# MYND-type domain-containing protein (CHLRE_06g298600v5), Chlamydomonas reinhardtii

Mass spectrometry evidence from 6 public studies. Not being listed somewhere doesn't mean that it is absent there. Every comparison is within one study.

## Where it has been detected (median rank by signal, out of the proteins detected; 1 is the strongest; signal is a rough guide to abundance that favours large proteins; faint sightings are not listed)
cultured cells — rank 1800 of 5300 (5 studies, 1400 to 2800)

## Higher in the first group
Chlamydomonas reinhardtii cells grown photoautotrophically in TP medium (strains CC-124, CC-125 and CC-4375 IFT46::YFP); high light for 24 h vs normal light: 2.3x (n=12)

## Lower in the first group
Chlamydomonas reinhardtii CC-4349 cells grown photoautotrophically; very low CO2 (24 h) vs high CO2, in wild type: 1.6x (n=6)